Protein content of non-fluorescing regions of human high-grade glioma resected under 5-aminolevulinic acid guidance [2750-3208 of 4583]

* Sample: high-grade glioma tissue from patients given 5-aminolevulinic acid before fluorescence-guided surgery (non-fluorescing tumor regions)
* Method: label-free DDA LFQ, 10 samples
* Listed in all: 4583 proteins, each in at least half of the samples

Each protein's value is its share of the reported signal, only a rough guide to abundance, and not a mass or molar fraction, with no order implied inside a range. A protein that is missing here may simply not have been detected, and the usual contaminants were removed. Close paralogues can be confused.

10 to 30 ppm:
gene	protein id	name
AAK1	Q2M2I8	AP2-associated protein kinase 1
AASDHPPT	Q9NRN7	L-aminoadipate-semialdehyde dehydrogenase-phosphopantetheinyl transferase
ABCB1	P08183	ATP-dependent translocase ABCB1
ABCB6	Q9NP58	ATP-binding cassette sub-family B member 6
ABCB8	Q9NUT2	Mitochondrial potassium channel ATP-binding subunit
ABHD11	Q8NFV4	sn-1-specific diacylglycerol lipase ABHD11
ABRAXAS2	Q15018	BRISC complex subunit Abraxas 2
ACADS	P16219	Short-chain specific acyl-CoA dehydrogenase, mitochondrial
ACBD3	Q9H3P7	Golgi resident protein GCP60
ACBD5	Q5T8D3	Acyl-CoA-binding domain-containing protein 5
ACSS1	Q9NUB1	Acetyl-coenzyme A synthetase 2-like, mitochondrial
ACSS3	Q9H6R3	Acyl-CoA synthetase short-chain family member 3, mitochondrial
ACTR10	Q9NZ32	Actin-related protein 10
ADAM22	Q9P0K1	Disintegrin and metalloproteinase domain-containing protein 22
ADAM9	Q13443	Disintegrin and metalloproteinase domain-containing protein 9
ADGRL3	Q9HAR2	Adhesion G protein-coupled receptor L3
ADO	Q96SZ5	2-aminoethanethiol dioxygenase
ADPGK	Q9BRR6	ADP-dependent glucokinase
ADPRS	Q9NX46	ADP-ribosylhydrolase ARH3
AGAP2	Q99490	Arf-GAP with GTPase, ANK repeat and PH domain-containing protein 2
AGPAT1	Q99943	1-acyl-sn-glycerol-3-phosphate acyltransferase alpha
AGPS	O00116	Alkyldihydroxyacetonephosphate synthase, peroxisomal
AHSP	Q9NZD4	Alpha-hemoglobin-stabilizing protein
AIDA	Q96BJ3	Axin interactor, dorsalization-associated protein
AK5	Q9Y6K8	Adenylate kinase isoenzyme 5
ALOX12	P18054	Polyunsaturated fatty acid lipoxygenase ALOX12
ANLN	Q9NQW6	Anillin
AP1S2	P56377	AP-1 complex subunit sigma-2
AP3M1	Q9Y2T2	AP-3 complex subunit mu-1
AP3M2	P53677	AP-3 complex subunit mu-2
APBB1	O00213	Amyloid beta precursor protein binding family B member 1
APOOL	Q6UXV4	MICOS complex subunit MIC27
APPL2	Q8NEU8	DCC-interacting protein 13-beta
ARHGAP39	Q9C0H5	Rho GTPase-activating protein 39
ARHGEF1	Q92888	Rho guanine nucleotide exchange factor 1
ARHGEF18	Q6ZSZ5	Rho guanine nucleotide exchange factor 18
ARL1	P40616	ADP-ribosylation factor-like protein 1
ARL2	P36404	ADP-ribosylation factor-like protein 2
ARSA	P15289	Arylsulfatase A
ASPA	P45381	Aspartoacylase
ASS1	P00966	Argininosuccinate synthase
ATAD1	Q8NBU5	Outer mitochondrial transmembrane helix translocase
ATAT1	Q5SQI0	Alpha-tubulin N-acetyltransferase 1
ATG4B	Q9Y4P1	Cysteine protease ATG4B
ATP6AP1	Q15904	V-type proton ATPase subunit S1
ATP6AP2	O75787	Renin receptor
B3GAT3	O94766	Galactosylgalactosylxylosylprotein 3-beta-glucuronosyltransferase 3
BABAM2	Q9NXR7	BRISC and BRCA1-A complex member 2
BACC1	Q8IXM2	BPTF-associated chromatin complex component 1
BAG2	O95816	BAG family molecular chaperone regulator 2
BCAS3	Q9H6U6	BCAS3 microtubule associated cell migration factor
BCKDHB	P21953	2-oxoisovalerate dehydrogenase subunit beta, mitochondrial
BID	P55957	BH3-interacting domain death agonist
BRI3BP	Q8WY22	BRI3-binding protein
BRIX1	Q8TDN6	Ribosome biogenesis protein BRX1 homolog
BTBD17	A6NE02	BTB/POZ domain-containing protein 17
BZW2	Q9Y6E2	eIF5-mimic protein 1
C19orf25	Q9UFG5	UPF0449 protein C19orf25
C1R	P00736	Complement C1r subcomponent
C2orf88	Q9BSF0	Small membrane A-kinase anchor protein
C8orf82	Q6P1X6	UPF0598 protein C8orf82
CA4	P22748	Carbonic anhydrase 4
CACNA2D2	Q9NY47	Voltage-dependent calcium channel subunit alpha-2/delta-2
CADPS	Q9ULU8	Calcium-dependent secretion activator 1
CAMK1	Q14012	Calcium/calmodulin-dependent protein kinase type 1
CAMK4	Q16566	Calcium/calmodulin-dependent protein kinase type IV
CARNS1	A5YM72	Carnosine synthase 1
CASP3	P42574	Caspase-3
CCDC124	Q96CT7	Coiled-coil domain-containing protein 124
CCDC22	O60826	Coiled-coil domain-containing protein 22
CD151	P48509	CD151 antigen
CD163	Q86VB7	Scavenger receptor cysteine-rich type 1 protein M130
CD5L	O43866	CD5 antigen-like
CD82	P27701	CD82 antigen
CD99L2	Q8TCZ2	CD99 antigen-like protein 2
CDC73	Q6P1J9	Parafibromin
CELF2	O95319	CUGBP Elav-like family member 2
CEP170	Q5SW79	Centrosomal protein of 170 kDa
CERS1	P27544	Ceramide synthase 1
CHCHD6	Q9BRQ6	MICOS complex subunit MIC25
CHID1	Q9BWS9	Chitinase domain-containing protein 1
CHMP3	Q9Y3E7	Charged multivesicular body protein 3
CHP1	Q99653	Calcineurin B homologous protein 1
CIAO2B	Q9Y3D0	Cytosolic iron-sulfur assembly component 2B
CIAPIN1	Q6FI81	Anamorsin
CLCC1	Q96S66	Chloride channel CLIC-like protein 1
CLCN1	P35523	Chloride channel protein 1
CLDND1	Q9NY35	Claudin domain-containing protein 1
CLIP1	P30622	CAP-Gly domain-containing linker protein 1
CLPB	Q9H078	Mitochondrial disaggregase
CMC1	Q7Z7K0	COX assembly mitochondrial protein homolog
CNN2	Q99439	Calponin-2
CNTFR	P26992	Ciliary neurotrophic factor receptor subunit alpha
COG2	Q14746	Conserved oligomeric Golgi complex subunit 2
COL12A1	Q99715	Collagen alpha-1(XII) chain
COLEC12	Q5KU26	Collectin-12
COMMD6	Q7Z4G1	COMM domain-containing protein 6
COMMD8	Q9NX08	COMM domain-containing protein 8
COPS7B	Q9H9Q2	COP9 signalosome complex subunit 7b
COQ5	Q5HYK3	2-methoxy-6-polyprenyl-1,4-benzoquinol methylase, mitochondrial
CPNE5	Q9HCH3	Copine-5
CPOX	P36551	Oxygen-dependent coproporphyrinogen-III oxidase, mitochondrial
CPSF1	Q10570	Cleavage and polyadenylation specificity factor subunit 1
CPSF7	Q8N684	Cleavage and polyadenylation specificity factor subunit 7
CRYZL1	O95825	Quinone oxidoreductase-like protein 1
CSK	P41240	Tyrosine-protein kinase CSK
CSTF2	P33240	Cleavage stimulation factor subunit 2
CTSS	P25774	Cathepsin S
CUL1	Q13616	Cullin-1
CUL4B	Q13620	Cullin-4B
CUL5	Q93034	Cullin-5
CXADR	P78310	Coxsackievirus and adenovirus receptor
DAP3	P51398	Small ribosomal subunit protein mS29
DARS2	Q6PI48	Aspartate--tRNA ligase, mitochondrial
DES	P17661	Desmin
DGKB	Q9Y6T7	Diacylglycerol kinase beta
DHX36	Q9H2U1	ATP-dependent DNA/RNA helicase DHX36
DIRAS2	Q96HU8	GTP-binding protein Di-Ras2
DLG2	Q15700	Disks large homolog 2
DNAJC10	Q8IXB1	DnaJ homolog subfamily C member 10
DNAJC19	Q96DA6	Mitochondrial import inner membrane translocase subunit TIM14
DNASE2	O00115	Deoxyribonuclease-2-alpha
DOCK10	Q96BY6	Dedicator of cytokinesis protein 10
DPY30	Q9C005	Protein dpy-30 homolog
DTYMK	P23919	Thymidylate kinase
ECE1	P42892	Endothelin-converting enzyme 1
EDC4	Q6P2E9	Enhancer of mRNA-decapping protein 4
EFL1	Q7Z2Z2	Elongation factor-like GTPase 1
EHBP1	Q8NDI1	EH domain-binding protein 1
EHD4	Q9H223	EH domain-containing protein 4
EIF2A	Q9BY44	Eukaryotic translation initiation factor 2A
EIF2B2	P49770	Translation initiation factor eIF2B subunit beta
EIF2B5	Q13144	Translation initiation factor eIF2B subunit epsilon
EIPR1	Q53HC9	EARP and GARP complex-interacting protein 1
EML2	O95834	Echinoderm microtubule-associated protein-like 2
ENG	P17813	Endoglin
ENY2	Q9NPA8	Transcription and mRNA export factor ENY2
EPS8L1	Q8TE68	Epidermal growth factor receptor kinase substrate 8-like protein 1
EPX	P11678	Eosinophil peroxidase
EVL	Q9UI08	Ena/VASP-like protein
EXOC2	Q96KP1	Exocyst complex component 2
EXOC5	O00471	Exocyst complex component 5
EXOSC4	Q9NPD3	Exosome complex component RRP41
FAM114A2	Q9NRY5	Protein FAM114A2
FAM98A	Q8NCA5	Protein FAM98A
FBLN5	Q9UBX5	Fibulin-5
FCGR2A	P12318	Low affinity immunoglobulin gamma Fc region receptor II-a
FHL3	Q13643	Four and a half LIM domains protein 3
FKBP15	Q5T1M5	FK506-binding protein 15
FKBP5	Q13451	Peptidyl-prolyl cis-trans isomerase FKBP5
FMOD	Q06828	Fibromodulin
FNDC3A	Q9Y2H6	Fibronectin type-III domain-containing protein 3A
FSD1	Q9BTV5	Fibronectin type III and SPRY domain-containing protein 1
FXR2	P51116	RNA-binding protein FXR2
GAPVD1	Q14C86	GTPase-activating protein and VPS9 domain-containing protein 1
GBP1	P32455	Guanylate-binding protein 1
GBP4	Q96PP9	Guanylate-binding protein 4
GCA	P28676	Grancalcin
GCDH	Q92947	Glutaryl-CoA dehydrogenase, mitochondrial
GCN1	Q92616	Stalled ribosome sensor GCN1
GFM1	Q96RP9	Elongation factor G, mitochondrial
GGA1	Q9UJY5	ADP-ribosylation factor-binding protein GGA1
GIPC1	O14908	PDZ domain-containing protein GIPC1
GLB1	P16278	Beta-galactosidase
GMPPA	Q96IJ6	Mannose-1-phosphate guanylyltransferase regulatory subunit alpha
GMPS	P49915	GMP synthase [glutamine-hydrolyzing]
GNG4	P50150	Guanine nucleotide-binding protein G(I)/G(S)/G(O) subunit gamma-4
GOLGA4	Q13439	Golgin subfamily A member 4
GOLM1	Q8NBJ4	Golgi membrane protein 1
GPR89B/GPR89A	P0CG08	Golgi pH regulator B
GRIA2	P42262	Glutamate receptor 2
GTPBP1	O00178	GTP-binding protein 1
HBS1L	Q9Y450	HBS1-like protein
HDDC3	Q8N4P3	Guanosine-3',5'-bis(diphosphate) 3'-pyrophosphohydrolase MESH1
HIP1R	O75146	Huntingtin-interacting protein 1-related protein
HLA-DPA1	P20036	HLA class II histocompatibility antigen, DP alpha 1 chain
HPF1	Q9NWY4	Histone PARylation factor 1
HS1BP3	Q53T59	HCLS1-binding protein 3
HSBP1	O75506	Heat shock factor-binding protein 1
HSD17B8	Q92506	(3R)-3-hydroxyacyl-CoA dehydrogenase
HSP90AB4P	Q58FF6	Putative heat shock protein HSP 90-beta 4
HSPA13	P48723	Heat shock 70 kDa protein 13
HSPB8	Q9UJY1	Heat shock protein beta-8
IFIT2	P09913	Interferon-induced protein with tetratricopeptide repeats 2
IFIT3	O14879	Interferon-induced protein with tetratricopeptide repeats 3
IFT27	Q9BW83	Intraflagellar transport protein 27 homolog
INSR	P06213	Insulin receptor
IRGQ	Q8WZA9	Immunity-related GTPase family Q protein
ITGA1	P56199	Integrin alpha-1
ITGA7	Q13683	Integrin alpha-7
ITGAX	P20702	Integrin alpha-X
ITGB5	P18084	Integrin beta-5
ITM2C	Q9NQX7	Integral membrane protein 2C
KCNAB2	Q13303	Voltage-gated potassium channel subunit beta-2
KCNN3	Q9UGI6	Small conductance calcium-activated potassium channel protein 3
KIAA0513	O60268	Uncharacterized protein KIAA0513
KIFBP	Q96EK5	KIF-binding protein
KMT2A	Q03164	Histone-lysine N-methyltransferase 2A
KYAT1	Q16773	Kynurenine--oxoglutarate transaminase 1
LDAH	Q9H6V9	Lipid droplet-associated hydrolase
LEMD2	Q8NC56	LEM domain-containing protein 2
LIMA1	Q9UHB6	LIM domain and actin-binding protein 1
LIN7A	O14910	Protein lin-7 homolog A
LIPA	P38571	Lysosomal acid lipase/cholesteryl ester hydrolase
LMF2	Q9BU23	Lipase maturation factor 2
LPCAT1	Q8NF37	Lysophosphatidylcholine acyltransferase 1
LPL	P06858	Lipoprotein lipase
LRIG1	Q96JA1	Leucine-rich repeats and immunoglobulin-like domains protein 1
LRRFIP2	Q9Y608	Leucine-rich repeat flightless-interacting protein 2
LSM12	Q3MHD2	Protein LSM12
LSM4	Q9Y4Z0	U6 snRNA-associated Sm-like protein LSm4
LTF	P02788	Lactotransferrin
LUC7L3	O95232	Luc7-like protein 3
LYPLAL1	Q5VWZ2	Lysophospholipase-like protein 1
MAGT1	Q9H0U3	Dolichyl-diphosphooligosaccharide--protein glycosyltransferase subunit MAGT1
MAP2K4	P45985	Dual specificity mitogen-activated protein kinase kinase 4
MAPK8IP3	Q9UPT6	C-Jun-amino-terminal kinase-interacting protein 3
MAVS	Q7Z434	Mitochondrial antiviral-signaling protein
MCU	Q8NE86	Calcium uniporter protein, mitochondrial
MDP1	Q86V88	Magnesium-dependent phosphatase 1
MECR	Q9BV79	Enoyl-[acyl-carrier-protein] reductase, mitochondrial
METAP1	P53582	Methionine aminopeptidase 1
MGST1	P10620	Microsomal glutathione S-transferase 1
MICAL1	Q8TDZ2	[F-actin]-monooxygenase MICAL1
MIEN1	Q9BRT3	Migration and invasion enhancer 1
MMGT1	Q8N4V1	ER membrane protein complex subunit 5
MMP12	P39900	Macrophage metalloelastase
MOB1A/MOB1B	Q9H8S9	MOB kinase activator 1A
MOB4	Q9Y3A3	MOB-like protein phocein
MOCS2	O96033	Molybdopterin synthase sulfur carrier subunit
MPC1	Q9Y5U8	Mitochondrial pyruvate carrier 1
MPP2	Q14168	MAGUK p55 subfamily member 2
MPZ	P25189	Myelin protein P0
MRI1	Q9BV20	Methylthioribose-1-phosphate isomerase
MRPL11	Q9Y3B7	Large ribosomal subunit protein uL11m
MRPL44	Q9H9J2	Large ribosomal subunit protein mL44
MRPL45	Q9BRJ2	Large ribosomal subunit protein mL45
MRRF	Q96E11	Ribosome-recycling factor, mitochondrial
MS4A10	Q96PG2	Membrane-spanning 4-domains subfamily A member 10
MSH2	P43246	DNA mismatch repair protein Msh2
MTARC2	Q969Z3	Mitochondrial amidoxime reducing component 2
MTMR1	Q13613	Phosphatidylinositol-3-phosphate phosphatase MTMR1
MTRES1	Q9P0P8	Mitochondrial transcription rescue factor 1
MYO1F	O00160	Unconventional myosin-If
NAGA	P17050	Alpha-N-acetylgalactosaminidase
NAPEPLD	Q6IQ20	N-acyl-phosphatidylethanolamine-hydrolyzing phospholipase D
NCK1	P16333	SH2/SH3 adapter protein NCK1
NCLN	Q969V3	BOS complex subunit NCLN
NDUFAF2	Q8N183	NADH dehydrogenase [ubiquinone] 1 alpha subcomplex assembly factor 2
NDUFAF3	Q9BU61	NADH dehydrogenase [ubiquinone] 1 alpha subcomplex assembly factor 3
NDUFV3	P56181	NADH dehydrogenase [ubiquinone] flavoprotein 3, mitochondrial
NF1	P21359	Neurofibromin
NFKB1	P19838	Nuclear factor NF-kappa-B p105 subunit
NFYB	P25208	Nuclear transcription factor Y subunit beta
NIBAN2	Q96TA1	Protein Niban 2
NINJ2	Q9NZG7	Ninjurin-2
NLGN3	Q9NZ94	Neuroligin-3
NLGN4X/NLGN4Y	Q8N0W4	Neuroligin-4, X-linked
NLN	Q9BYT8	Neurolysin, mitochondrial
NOMO1/NOMO3/NOMO2	Q15155	BOS complex subunit NOMO1
NOVA1	P51513	RNA-binding protein Nova-1
NRAS	P01111	GTPase NRas
NRP2	O60462	Neuropilin-2
NRXN3	Q9Y4C0	Neurexin-3
NSUN2	Q08J23	RNA cytosine C(5)-methyltransferase NSUN2
NUP160	Q12769	Nuclear pore complex protein Nup160
NUP210	Q8TEM1	Nuclear pore membrane glycoprotein 210
NUP35	Q8NFH5	Nucleoporin NUP35
NUP93	Q8N1F7	Nuclear pore complex protein Nup93
OGT	O15294	UDP-N-acetylglucosamine--peptide N-acetylglucosaminyltransferase 110 kDa subunit
OSBPL2	Q9H1P3	Oxysterol-binding protein-related protein 2
OXNAD1	Q96HP4	Oxidoreductase NAD-binding domain-containing protein 1
P2RY12	Q9H244	P2Y purinoceptor 12
PABPN1	Q86U42	Polyadenylate-binding protein 2
PACS1	Q6VY07	Phosphofurin acidic cluster sorting protein 1
PAIP1	Q9H074	Polyadenylate-binding protein-interacting protein 1
PALLD	Q8WX93	Palladin
PALS2	Q9NZW5	Protein PALS2
PAM16	Q9Y3D7	Mitochondrial import inner membrane translocase subunit TIM16
PBDC1	Q9BVG4	Protein PBDC1
PCBD1	P61457	Pterin-4-alpha-carbinolamine dehydratase
PCYOX1L	Q8NBM8	Prenylcysteine oxidase 1-like
PDE12	Q6L8Q7	2',5'-phosphodiesterase 12
PDE6D	O43924	Retinal rod rhodopsin-sensitive cGMP 3',5'-cyclic phosphodiesterase subunit delta
PDS5B	Q9NTI5	Sister chromatid cohesion protein PDS5 homolog B
PEX14	O75381	Peroxisomal membrane protein PEX14
PEX19	P40855	Peroxisomal biogenesis factor 19
PEX5L	Q8IYB4	PEX5-related protein
PGP	A6NDG6	Glycerol-3-phosphate phosphatase
PHF5A	Q7RTV0	PHD finger-like domain-containing protein 5A
PHLDB1	Q86UU1	Pleckstrin homology-like domain family B member 1
PHLPP1	O60346	PH domain leucine-rich repeat-containing protein phosphatase 1
PIK3C3	Q8NEB9	Phosphatidylinositol 3-kinase catalytic subunit type 3
PIK3R1	P27986	Phosphatidylinositol 3-kinase regulatory subunit alpha
PIP4K2C	Q8TBX8	Phosphatidylinositol 5-phosphate 4-kinase type-2 gamma
PLAA	Q9Y263	Phospholipase A-2-activating protein
PLCG1	P19174	1-phosphatidylinositol 4,5-bisphosphate phosphodiesterase gamma-1
PLEKHO2	Q8TD55	Pleckstrin homology domain-containing family O member 2
PLGRKT	Q9HBL7	Plasminogen receptor (KT)
PLIN2	Q99541	Perilipin-2
PLLP	Q9Y342	Plasmolipin
PLOD3	O60568	Multifunctional procollagen lysine hydroxylase and glycosyltransferase LH3
PML	P29590	Protein PML
PNPLA6	Q8IY17	Patatin-like phospholipase domain-containing protein 6
PNPLA8	Q9NP80	Calcium-independent phospholipase A2-gamma
POFUT1	Q9H488	GDP-fucose protein O-fucosyltransferase 1
POLR2B	P30876	DNA-directed RNA polymerase II subunit RPB2
PPAT	Q06203	Amidophosphoribosyltransferase
PPBP	P02775	Platelet basic protein
PPFIA3	O75145	Liprin-alpha-3
PPID	Q08752	Peptidyl-prolyl cis-trans isomerase D
PPM1G	O15355	Protein phosphatase 1G
PPP2R5E	Q16537	Serine/threonine-protein phosphatase 2A 56 kDa regulatory subunit epsilon isoform
PPP4R3A	Q6IN85	Serine/threonine-protein phosphatase 4 regulatory subunit 3A
PRKAG1	P54619	5'-AMP-activated protein kinase subunit gamma-1
PRKAR1B	P31321	cAMP-dependent protein kinase type I-beta regulatory subunit
PRKCG	P05129	Protein kinase C gamma type
PROS1	P07225	Vitamin K-dependent protein S
PRPF40A	O75400	Pre-mRNA-processing factor 40 homolog A
PRUNE2	Q8WUY3	Protein prune homolog 2
PSD3	Q9NYI0	PH and SEC7 domain-containing protein 3
PTBP2	Q9UKA9	Polypyrimidine tract-binding protein 2
PTGS1	P23219	Prostaglandin G/H synthase 1
PTK2B	Q14289	Protein-tyrosine kinase 2-beta
PTPN6	P29350	Tyrosine-protein phosphatase non-receptor type 6
PTPRC	P08575	Receptor-type tyrosine-protein phosphatase C
PTPRD	P23468	Receptor-type tyrosine-protein phosphatase delta
PTRH2	Q9Y3E5	Peptidyl-tRNA hydrolase 2, mitochondrial
PUM1	Q14671	Pumilio homolog 1
PXN	P49023	Paxillin
PYCR3	Q53H96	Pyrroline-5-carboxylate reductase 3
QPRT	Q15274	Nicotinate-nucleotide pyrophosphorylase [carboxylating]
RAB12	Q6IQ22	Ras-related protein Rab-12
RABGAP1	Q9Y3P9	Rab GTPase-activating protein 1
RABGGTA	Q92696	Geranylgeranyl transferase type-2 subunit alpha
RABL3	Q5HYI8	Rab-like protein 3
RAD21	O60216	Double-strand-break repair protein rad21 homolog
RANBP3	Q9H6Z4	Ran-binding protein 3
RANGAP1	P46060	Ran GTPase-activating protein 1
RAPGEF2	Q9Y4G8	Rap guanine nucleotide exchange factor 2
RAVER1	Q8IY67	Ribonucleoprotein PTB-binding 1
RBM26	Q5T8P6	RNA-binding protein 26
RCC2	Q9P258	Protein RCC2
RDH14	Q9HBH5	Retinol dehydrogenase 14
RELA	Q04206	Transcription factor p65
REXO2	Q9Y3B8	Oligoribonuclease, mitochondrial
RFC4	P35249	Replication factor C subunit 4
RFTN1	Q14699	Raftlin
RGN	Q15493	Regucalcin
RIMOC1	A6NDU8	RAB7A-interacting MON1-CCZ1 complex subunit 1
RING1	Q06587	E3 ubiquitin-protein ligase RING1
ROMO1	P60602	Reactive oxygen species modulator 1
RPS6KA3	P51812	Ribosomal protein S6 kinase alpha-3
RRAS2	P62070	Ras-related protein R-Ras2
RSL1D1	O76021	Ribosomal L1 domain-containing protein 1
RUFY1	Q96T51	RUN and FYVE domain-containing protein 1
RUSF1	Q96GQ5	RUS family member 1
RYR2	Q92736	Ryanodine receptor 2
SAE1	Q9UBE0	SUMO-activating enzyme subunit 1
SCARA3	Q6AZY7	Scavenger receptor class A member 3
SCG3	Q8WXD2	Secretogranin-3
SCG5	P05408	Neuroendocrine protein 7B2
SCIN	Q9Y6U3	Scinderin
SCYL1	Q96KG9	N-terminal kinase-like protein
SDF2	Q99470	Stromal cell-derived factor 2
SDF2L1	Q9HCN8	Stromal cell-derived factor 2-like protein 1
SDSL	Q96GA7	Serine dehydratase-like
SEC23B	Q15437	Protein transport protein Sec23B
SEC24A	O95486	Protein transport protein Sec24A
SEH1L	Q96EE3	Nucleoporin SEH1
SERPINF1	P36955	Pigment epithelium-derived factor
SERPINF2	P08697	Alpha-2-antiplasmin
SETD7	Q8WTS6	Histone-lysine N-methyltransferase SETD7
SEZ6L	Q9BYH1	Seizure 6-like protein
SF3B6	Q9Y3B4	Splicing factor 3B subunit 6
SIRT5	Q9NXA8	NAD-dependent protein deacylase sirtuin-5, mitochondrial
SKIC2	Q15477	Superkiller complex protein 2
SLC25A24	Q6NUK1	Mitochondrial adenyl nucleotide antiporter SLC25A24
SLC25A25	Q6KCM7	Mitochondrial adenyl nucleotide antiporter SLC25A25
SLC27A1	Q6PCB7	Long-chain fatty acid transport protein 1
SLC32A1	Q9H598	Vesicular inhibitory amino acid transporter
SMAD2/SMAD3/SMAD9	Q15796	Mothers against decapentaplegic homolog 2
SMARCC2	Q8TAQ2	SWI/SNF complex subunit SMARCC2
SMARCE1	Q969G3	SWI/SNF-related matrix-associated actin-dependent regulator of chromatin subfamily E member 1
SNAP29	O95721	Synaptosomal-associated protein 29
SNX17	Q15036	Sorting nexin-17
SNX4	O95219	Sorting nexin-4
SNX9	Q9Y5X1	Sorting nexin-9
SPAG9	O60271	C-Jun-amino-terminal kinase-interacting protein 4
SPART	Q8N0X7	Spartin
SPECC1	Q5M775	Cytospin-B
SPTLC1	O15269	Serine palmitoyltransferase 1
SQSTM1	Q13501	Sequestosome-1
SRCIN1	Q9C0H9	SRC kinase signaling inhibitor 1
SRP19	P09132	Signal recognition particle 19 kDa protein
SRPRA	P08240	Signal recognition particle receptor subunit alpha
SRRM1	Q8IYB3	Serine/arginine repetitive matrix protein 1
SRRT	Q9BXP5	Serrate RNA effector molecule homolog
SRSF11	Q05519	Serine/arginine-rich splicing factor 11
SSRP1	Q08945	FACT complex subunit SSRP1
STAG2	Q8N3U4	Cohesin subunit SA-2
STAM2	O75886	Signal transducing adapter molecule 2
STAMBP	O95630	STAM-binding protein
STARD13	Q9Y3M8	StAR-related lipid transfer protein 13
STAT5B	P51692	Signal transducer and activator of transcription 5B
STAU1	O95793	Double-stranded RNA-binding protein Staufen homolog 1
STIM1	Q13586	Stromal interaction molecule 1
STRN3	Q13033	Striatin-3
STT3B	Q8TCJ2	Dolichyl-diphosphooligosaccharide--protein glycosyltransferase subunit STT3B
SUMO1/SUMO1P1	P63165	Small ubiquitin-related modifier 1
SUN1	O94901	SUN domain-containing protein 1
SUPT5H	O00267	Transcription elongation factor SPT5
SYNGR2	O43760	Synaptogyrin-2
TAMM41	Q96BW9	Phosphatidate cytidylyltransferase, mitochondrial
TAOK1	Q7L7X3	Serine/threonine-protein kinase TAO1
TBC1D15	Q8TC07	TBC1 domain family member 15
TBXAS1	P24557	Thromboxane-A synthase
TCERG1	O14776	Transcription elongation regulator 1
TERF2	Q15554	Telomeric repeat-binding factor 2
TFCP2	Q12800	Alpha-globin transcription factor CP2
THEM6	Q8WUY1	Protein THEM6
THRAP3	Q9Y2W1	Thyroid hormone receptor-associated protein 3
TIAL1	Q01085	Nucleolysin TIAR
TIMP3	P35625	Metalloproteinase inhibitor 3
TLE3	Q04726	Transducin-like enhancer protein 3
TM9SF2	Q99805	Transmembrane 9 superfamily member 2
TMA7	Q9Y2S6	Translation machinery-associated protein 7
TMEM120A	Q9BXJ8	Transmembrane protein 120A
TMEM126A	Q9H061	Transmembrane protein 126A
TMEM245	Q9H330	Transmembrane protein 245
TMEM65	Q6PI78	Transmembrane protein 65
TOP1	P11387	DNA topoisomerase 1
TOP2B	Q02880	DNA topoisomerase 2-beta
TRADD	Q15628	Tumor necrosis factor receptor type 1-associated DEATH domain protein
TRAPPC3	O43617	Trafficking protein particle complex subunit 3
TRIM3	O75382	Tripartite motif-containing protein 3
TRNT1	Q96Q11	CCA tRNA nucleotidyltransferase 1, mitochondrial
TSTD1	Q8NFU3	Thiosulfate:glutathione sulfurtransferase
UBAP2L	Q14157	Ubiquitin-associated protein 2-like
UBL4A	P11441	Ubiquitin-like protein 4A
UBLCP1	Q8WVY7	Ubiquitin-like domain-containing CTD phosphatase 1
UGDH	O60701	UDP-glucose 6-dehydrogenase
UNC45A	Q9H3U1	Protein unc-45 homolog A
USP15	Q9Y4E8	Ubiquitin carboxyl-terminal hydrolase 15
USP39	Q53GS9	Ubiquitin carboxyl-terminal hydrolase 39
VAMP5	O95183	Vesicle-associated membrane protein 5
VMP1	Q96GC9	Vacuole membrane protein 1
VPS37B	Q9H9H4	Vacuolar protein sorting-associated protein 37B
VPS53	Q5VIR6	Vacuolar protein sorting-associated protein 53 homolog
VTI1B	Q9UEU0	Vesicle transport through interaction with t-SNAREs homolog 1B
WASF3	Q9UPY6	Actin-binding protein WASF3
WDR26	Q9H7D7	WD repeat-containing protein 26
WDR5	P61964	WD repeat-containing protein 5
WDR82	Q6UXN9	WD repeat-containing protein 82
WIPF2	Q8TF74	WAS/WASL-interacting protein family member 2
XPNPEP3	Q9NQH7	Xaa-Pro aminopeptidase 3
YTHDF3	Q7Z739	YTH domain-containing family protein 3
ZBTB20	Q9HC78	Zinc finger and BTB domain-containing protein 20
ZNF512	Q96ME7	Zinc finger protein 512